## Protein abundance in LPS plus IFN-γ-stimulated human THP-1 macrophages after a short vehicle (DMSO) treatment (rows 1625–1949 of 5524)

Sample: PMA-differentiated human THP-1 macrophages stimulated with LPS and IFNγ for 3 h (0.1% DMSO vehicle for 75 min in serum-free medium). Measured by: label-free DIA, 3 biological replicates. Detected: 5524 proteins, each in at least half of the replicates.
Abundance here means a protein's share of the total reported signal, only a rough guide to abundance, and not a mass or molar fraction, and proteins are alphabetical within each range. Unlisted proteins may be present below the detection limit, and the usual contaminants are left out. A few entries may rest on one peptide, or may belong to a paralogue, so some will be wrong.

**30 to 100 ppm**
AAK1 (AP2-associated protein kinase 1); ABCD1 (ATP-binding cassette sub-family D member 1); ABR (Active breakpoint cluster region-related protein); ACBD3 (Golgi resident protein GCP60); ACSL3 (Fatty acid CoA ligase Acsl3); ADAM17 (Disintegrin and metalloproteinase domain-containing protein 17); ADGRE5 (Adhesion G protein-coupled receptor E5); ADPRS (ADP-ribosylhydrolase ARH3); AGFG1 (Arf-GAP domain and FG repeat-containing protein 1); AGT (Angiotensinogen); ALDH16A1 (Aldehyde dehydrogenase family 16 member A1); ALDH18A1 (Delta-1-pyrroline-5-carboxylate synthase); ALDH6A1 (Methylmalonate-semialdehyde/malonate-semialdehyde dehydrogenase [acylating], mitochondrial); AMPD2 (AMP deaminase 2); ANO6 (Anoctamin-6); APBB1IP (Amyloid beta A4 precursor protein-binding family B member 1-interacting protein); ARFGAP1 (ADP-ribosylation factor GTPase-activating protein 1).
ARL3 (ADP-ribosylation factor-like protein 3); ARPP19 (cAMP-regulated phosphoprotein 19); ARSB (Arylsulfatase B); ASH2L (Set1/Ash2 histone methyltransferase complex subunit ASH2); ATG5 (Autophagy protein 5); ATP1B1 (Sodium/potassium-transporting ATPase subunit beta-1); ATP2B4 (Plasma membrane calcium-transporting ATPase 4); ATP5MG (ATP synthase F(0) complex subunit g, mitochondrial); ATP6AP1 (V-type proton ATPase subunit S1); ATXN10 (Ataxin-10); BAZ1A (Bromodomain adjacent to zinc finger domain protein 1A); BCAS2 (Pre-mRNA-splicing factor SPF27); BCKDHA (2-oxoisovalerate dehydrogenase subunit alpha, mitochondrial); BCL2L13 (Bcl-2-like protein 13); BIN2 (Bridging integrator 2); BST2 (Bone marrow stromal antigen 2); C3AR1 (C3a anaphylatoxin chemotactic receptor).
CARD9 (Caspase recruitment domain-containing protein 9); CBFB (Core-binding factor subunit beta); CBL (E3 ubiquitin-protein ligase CBL); CCDC71 (Coiled-coil domain-containing protein 71); CCDC9 (Coiled-coil domain-containing protein 9); CCDC97 (Coiled-coil domain-containing protein 97); CD163 (Scavenger receptor cysteine-rich type 1 protein M130); CDK11A (Cyclin-dependent kinase 11A); CDKN2AIP (CDKN2A-interacting protein); CDKN2C (Cyclin-dependent kinase 4 inhibitor C); CHCHD4 (Mitochondrial intermembrane space import and assembly protein 40); CHMP1A (Charged multivesicular body protein 1a); CHMP3 (Charged multivesicular body protein 3); CLPTM1 (Putative lipid scramblase CLPTM1); CMC1 (COX assembly mitochondrial protein homolog); COPS6 (COP9 signalosome complex subunit 6); COX6A1 (Cytochrome c oxidase subunit 6A1, mitochondrial).
CPOX (Oxygen-dependent coproporphyrinogen-III oxidase, mitochondrial); CPSF3 (Cleavage and polyadenylation specificity factor subunit 3); CPVL (Probable serine carboxypeptidase CPVL); CREG1 (Protein CREG1); CSNK1A1 (Casein kinase I isoform alpha); CSTF1 (Cleavage stimulation factor subunit 1); CTBP1 (C-terminal-binding protein 1); CTR9 (RNA polymerase-associated protein CTR9 homolog); CXorf38 (Uncharacterized protein CXorf38); CYP27A1 (Sterol 26-hydroxylase, mitochondrial); DBT (Lipoamide acyltransferase component of branched-chain alpha-keto acid dehydrogenase complex, mitochondrial); DDX24 (ATP-dependent RNA helicase DDX24); DENR (Density-regulated protein); DGLUCY (D-glutamate cyclase, mitochondrial); DNAJB1 (DnaJ homolog subfamily B member 1); DNAJC10 (DnaJ homolog subfamily C member 10); DNAJC11 (DnaJ homolog subfamily C member 11).
DNMT1 (DNA (cytosine-5)-methyltransferase 1); DNPEP (Aspartyl aminopeptidase); DOK2 (Docking protein 2); DPP9 (Dipeptidyl peptidase 9); ECHDC1 (Ethylmalonyl-CoA decarboxylase); EDC3 (Enhancer of mRNA-decapping protein 3); EEA1 (Early endosome antigen 1); EIF2B2 (Translation initiation factor eIF2B subunit beta); EIF2B5 (Translation initiation factor eIF2B subunit epsilon); EIF4EBP1 (Eukaryotic translation initiation factor 4E-binding protein 1); EIF4ENIF1 (Eukaryotic translation initiation factor 4E transporter); ELMO1 (Engulfment and cell motility protein 1); EMB (Embigin); EMC2 (ER membrane protein complex subunit 2); EML2 (Echinoderm microtubule-associated protein-like 2); ENY2 (Transcription and mRNA export factor ENY2); EXOC5 (Exocyst complex component 5).
FAM107B (Protein FAM107B); FAM50A (Protein FAM50A); FIP1L1 (Pre-mRNA 3'-end-processing factor FIP1); FUCA1 (Tissue alpha-L-fucosidase); GAK (Cyclin-G-associated kinase); GAMT (Guanidinoacetate N-methyltransferase); GBP4 (Guanylate-binding protein 4); GCLM (Glutamate--cysteine ligase regulatory subunit); GGPS1 (Geranylgeranyl pyrophosphate synthase); GLB1 (Beta-galactosidase); GLMN (Glomulin); GMIP (GEM-interacting protein); GMPPA (Mannose-1-phosphate guanylyltransferase regulatory subunit alpha); GOLPH3 (Golgi phosphoprotein 3); GPS1 (COP9 signalosome complex subunit 1); GPX7 (Glutathione peroxidase 7); GRAMD4 (GRAM domain-containing protein 4).
GRIPAP1 (GRIP1-associated protein 1); GRSF1 (G-rich sequence factor 1); GSK3B (Glycogen synthase kinase-3 beta); GSS (Glutathione synthetase); GTF2B (Transcription initiation factor IIB); GTPBP4 (GTP-binding protein 4); GUSB (Beta-glucuronidase); GYS1 (Glycogen [starch] synthase, muscle); H6PD (GDH/6PGL endoplasmic bifunctional protein); HAGH (Hydroxyacylglutathione hydrolase, mitochondrial); HARS2 (Histidine--tRNA ligase, mitochondrial); HCK (Tyrosine-protein kinase HCK); HDDC2 (5'-deoxynucleotidase HDDC2); IDE (Insulin-degrading enzyme); IK (Protein Red); INPPL1 (Phosphatidylinositol 3,4,5-trisphosphate 5-phosphatase 2); IPO4 (Importin-4).
IRF5 (Interferon regulatory factor 5); ISOC1 (Isochorismatase domain-containing protein 1); ITGAX (Integrin alpha-X); ITSN2 (Intersectin-2); JMJD6 (Bifunctional arginine demethylase and lysyl-hydroxylase JMJD6); KLC1 (Kinesin light chain 1); KPNA1 (Importin subunit alpha-5); KRR1 (KRR1 small subunit processome component homolog); LCP2 (Lymphocyte cytosolic protein 2); LIMA1 (LIM domain and actin-binding protein 1); LMF2 (Lipase maturation factor 2); LNPEP (Leucyl-cystinyl aminopeptidase); LYAR (Cell growth-regulating nucleolar protein); LYRM7 (Complex III assembly factor LYRM7); MAFF (Transcription factor MafF); MAP3K20 (Mitogen-activated protein kinase kinase kinase 20); MAPK3 (Mitogen-activated protein kinase 3).
MAPKAPK2 (MAP kinase-activated protein kinase 2); MCCC1 (Methylcrotonoyl-CoA carboxylase subunit alpha, mitochondrial); MDN1 (Midasin); MEF2D (Myocyte-specific enhancer factor 2D); MEFV (Pyrin); MFAP1 (Microfibrillar-associated protein 1); MGAT2 (Alpha-1,6-mannosyl-glycoprotein 2-beta-N-acetylglucosaminyltransferase); MGST3 (Glutathione S-transferase 3, mitochondrial); MIX23 (Protein MIX23); MKI67 (Proliferation marker protein Ki-67); MPC2 (Mitochondrial pyruvate carrier 2); MRC2 (C-type mannose receptor 2); MRPL11 (Large ribosomal subunit protein uL11m); MRPL17 (Large ribosomal subunit protein bL17m); MRPL19 (Large ribosomal subunit protein bL19m); MRPL20 (Large ribosomal subunit protein bL20m); MRPL27 (Large ribosomal subunit protein bL27m).
MRPL3 (Large ribosomal subunit protein uL3m); MRPL37 (Large ribosomal subunit protein mL37); MRPL43 (Large ribosomal subunit protein mL43); MRPL45 (Large ribosomal subunit protein mL45); MRPL46 (Large ribosomal subunit protein mL46); MRPL53 (Large ribosomal subunit protein mL53); MRPL57 (Large ribosomal subunit protein mL63); MRPL9 (Large ribosomal subunit protein bL9m); MRPS2 (Small ribosomal subunit protein uS2m); MT-CO2 (Cytochrome c oxidase subunit 2); MTCH1 (Mitochondrial carrier homolog 1); MTHFD1L (Monofunctional C1-tetrahydrofolate synthase, mitochondrial); MTRES1 (Mitochondrial transcription rescue factor 1); MTREX (Exosome RNA helicase MTR4); MTX1 (Metaxin-1); MYO6 (Unconventional myosin-VI); NAPG (Gamma-soluble NSF attachment protein).
NCF1B/NCF1 (Putative neutrophil cytosol factor 1B); NDUFAF4 (NADH dehydrogenase [ubiquinone] 1 alpha subcomplex assembly factor 4); NDUFB3 (NADH dehydrogenase [ubiquinone] 1 beta subcomplex subunit 3); NDUFC2 (NADH dehydrogenase [ubiquinone] 1 subunit C2); NECTIN2 (Nectin-2); NEK9 (Serine/threonine-protein kinase Nek9); NFKB2 (Nuclear factor NF-kappa-B p100 subunit); NHERF1 (Na(+)/H(+) exchange regulatory cofactor NHE-RF1); NOP2 (28S rRNA (cytosine(4447)-C(5))-methyltransferase); NT5C3A (Cytosolic 5'-nucleotidase 3A); NT5E (5'-nucleotidase); NUDCD1 (NudC domain-containing protein 1); NUDT1 (Oxidized purine nucleoside triphosphate hydrolase); NUP133 (Nuclear pore complex protein Nup133); NUP205 (Nuclear pore complex protein Nup205); NUP214 (Nuclear pore complex protein Nup214); NUP35 (Nucleoporin NUP35).
NUP54 (Nucleoporin p54); OGT (UDP-N-acetylglucosamine--peptide N-acetylglucosaminyltransferase 110 kDa subunit); OSGEP (tRNA N6-adenosine threonylcarbamoyltransferase); OSTM1 (Osteopetrosis-associated transmembrane protein 1); OTUD6B (Deubiquitinase OTUD6B); PAIP1 (Polyadenylate-binding protein-interacting protein 1); PAPSS2 (Bifunctional 3'-phosphoadenosine 5'-phosphosulfate synthase 2); PARP4 (Protein mono-ADP-ribosyltransferase PARP4); PBK (Lymphokine-activated killer T-cell-originated protein kinase); PDIA5 (Protein disulfide-isomerase A5); PDS5B (Sister chromatid cohesion protein PDS5 homolog B); PEX14 (Peroxisomal membrane protein PEX14); PITHD1 (PITH domain-containing protein 1); PITPNA (Phosphatidylinositol transfer protein alpha isoform); PKN1 (Serine/threonine-protein kinase N1); PLCB2 (1-phosphatidylinositol 4,5-bisphosphate phosphodiesterase beta-2); PLCG2 (1-phosphatidylinositol 4,5-bisphosphate phosphodiesterase gamma-2).
PLRG1 (Pleiotropic regulator 1); POLE3 (DNA polymerase epsilon subunit 3); POLR1C (DNA-directed RNA polymerases I and III subunit RPAC1); PPIC (Peptidyl-prolyl cis-trans isomerase C); PPIL3 (Peptidyl-prolyl cis-trans isomerase-like 3); PPM1F (Protein phosphatase 1F); PPP1R9B (Neurabin-2); PPP2R5D (Serine/threonine-protein phosphatase 2A 56 kDa regulatory subunit delta isoform); PREB (Guanine nucleotide-exchange factor SEC12); PRKCB (Protein kinase C beta type); PTGES2 (Prostaglandin E synthase 2); PTGR1 (Prostaglandin reductase 1); PTP4A2 (Protein tyrosine phosphatase type IVA 2); PTPN11 (Tyrosine-protein phosphatase non-receptor type 11); PTRHD1 (Putative peptidyl-tRNA hydrolase PTRHD1); PURB (Transcriptional regulator protein Pur-beta); RAB29 (Ras-related protein Rab-7L1).
RAB3GAP1 (Rab3 GTPase-activating protein catalytic subunit); RABGGTB (Geranylgeranyl transferase type-2 subunit beta); RAD50 (DNA repair protein RAD50); RALA (Ras-related protein Ral-A); RBM22 (Pre-mRNA-splicing factor RBM22); RBMS1 (RNA-binding motif, single-stranded-interacting protein 1); RBX1 (E3 ubiquitin-protein ligase RBX1); RDH11 (Retinol dehydrogenase 11); REPS1 (RalBP1-associated Eps domain-containing protein 1); RFC2 (Replication factor C subunit 2); RFC4 (Replication factor C subunit 4); RGS19 (Regulator of G-protein signaling 19); RNF181 (E3 ubiquitin-protein ligase RNF181); RNF2 (E3 ubiquitin-protein ligase RING2); RNF20 (E3 ubiquitin-protein ligase BRE1A); RPL26L1 (Ribosomal protein uL24-like); RPL37A (Large ribosomal subunit protein eL43).
RPS29 (Small ribosomal subunit protein uS14); RRAS (Ras-related protein R-Ras); RRBP1 (Ribosome-binding protein 1); RRM1 (Ribonucleoside-diphosphate reductase large subunit); RUNX3 (Runt-related transcription factor 3); SAR1A (Small COPII coat GTPase SAR1A); SARS2 (Serine--tRNA ligase, mitochondrial); SART1 (U4/U6.U5 tri-snRNP-associated protein 1); SBDS (Ribosome maturation protein SBDS); SCAF11 (Protein SCAF11); SCAF4 (SR-related and CTD-associated factor 4); SCLY (Selenocysteine lyase); SDHB (Succinate dehydrogenase [ubiquinone] iron-sulfur subunit, mitochondrial); SEC24D (Protein transport protein Sec24D); SEC61G (Protein transport protein Sec61 subunit gamma); SEC62 (Translocation protein SEC62); SERPINB10 (Serpin B10).
SERPINB6 (Serpin B6); SGPL1 (Sphingosine-1-phosphate lyase 1); SIPA1 (Signal-induced proliferation-associated protein 1); SKAP2 (Src kinase-associated phosphoprotein 2); SKIC8 (Superkiller complex protein 8); SLC25A22 (Mitochondrial glutamate carrier 1); SLC30A1 (Proton-coupled zinc antiporter SLC30A1); SLC4A1AP (Kanadaptin); SMARCC1 (SWI/SNF complex subunit SMARCC1); SMC2 (Structural maintenance of chromosomes protein 2); SMC4 (Structural maintenance of chromosomes protein 4); SNAP29 (Synaptosomal-associated protein 29); SNRPC (U1 small nuclear ribonucleoprotein C); SNTB1 (Beta-1-syntrophin); SNX12 (Sorting nexin-12); SNX27 (Sorting nexin-27); SPATS2L (SPATS2-like protein).
SPTAN1 (Spectrin alpha chain, non-erythrocytic 1); SQLE (Squalene monooxygenase); SRF (Serum response factor); SRP19 (Signal recognition particle 19 kDa protein); ST14 (Suppressor of tumorigenicity 14 protein); STAM2 (Signal transducing adapter molecule 2); STAT3 (Signal transducer and activator of transcription 3); STAT5A (Signal transducer and activator of transcription 5A); STAT6 (Signal transducer and activator of transcription 6); SUGP2 (SURP and G-patch domain-containing protein 2); SUN2 (SUN domain-containing protein 2); SUPV3L1 (ATP-dependent RNA helicase SUPV3L1, mitochondrial); TATDN1 (Deoxyribonuclease TATDN1); TBCE (Tubulin-specific chaperone E); TFAM (Transcription factor A, mitochondrial); TGFBI (Transforming growth factor-beta-induced protein ig-h3); THOC1 (THO complex subunit 1).
THOC2 (THO complex subunit 2); TM9SF3 (Transmembrane 9 superfamily member 3); TMEM165 (Putative divalent cation/proton antiporter TMEM165); TMEM30A (Cell cycle control protein 50A); TMEM33 (Transmembrane protein 33); TOLLIP (Toll-interacting protein); TOR1A (Torsin-1A); TOR4A (Torsin-4A); TRMT112 (Multifunctional methyltransferase subunit TRM112-like protein); TXLNA (Alpha-taxilin); UAP1L1 (UDP-N-acetylhexosamine pyrophosphorylase-like protein 1); UBA5 (Ubiquitin-like modifier-activating enzyme 5); UBLCP1 (Ubiquitin-like domain-containing CTD phosphatase 1); UBR4 (E3 ubiquitin-protein ligase UBR4); UFM1 (Ubiquitin-fold modifier 1); UNC93B1 (Protein unc-93 homolog B1); UPF1 (Regulator of nonsense transcripts 1).
UQCR10 (Cytochrome b-c1 complex subunit 9); USP19 (Ubiquitin carboxyl-terminal hydrolase 19); UXS1 (UDP-glucuronic acid decarboxylase 1); VAC14 (Protein VAC14 homolog); VAMP7 (Vesicle-associated membrane protein 7); VMA12 (Vacuolar ATPase assembly protein VMA12); VPS25 (Vacuolar protein-sorting-associated protein 25); VWA8 (von Willebrand factor A domain-containing protein 8); WASF2 (Actin-binding protein WASF2); WBP11 (WW domain-binding protein 11); WDR26 (WD repeat-containing protein 26); WDR46 (WD repeat-containing protein 46); WDR82 (WD repeat-containing protein 82); XPO7 (Exportin-7); YTHDF2 (YTH domain-containing family protein 2); YY1 (Transcriptional repressor protein YY1); ZEB2 (Zinc finger E-box-binding homeobox 2).
ZPR1 (Zinc finger protein ZPR1); ZW10 (Centromere/kinetochore protein zw10 homolog).